Title: Aladin (AAAS), Arabidopsis thaliana

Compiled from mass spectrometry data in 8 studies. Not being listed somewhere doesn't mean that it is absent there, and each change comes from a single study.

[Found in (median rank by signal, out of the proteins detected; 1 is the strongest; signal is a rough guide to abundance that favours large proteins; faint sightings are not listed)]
mature pollen: no. 2200 of 3700 (1 study)
root: no. 3600 of 7600 (3 studies, 2300 to 5400)
whole plant: no. 4900 of 10000 (1 study)
seed: no. 4300 of 7800 (1 study)

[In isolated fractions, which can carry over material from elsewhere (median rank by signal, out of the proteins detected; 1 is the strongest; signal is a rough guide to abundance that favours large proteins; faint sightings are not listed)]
leaf nuclei, nuclear extract: no. 420 of 1600 (1 study)

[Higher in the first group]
150 mM NaCl for 2 days vs untreated, in Col-0 [seedlings of Arabidopsis thaliana Col-0]: quantified only in Col-0 salt (n=3)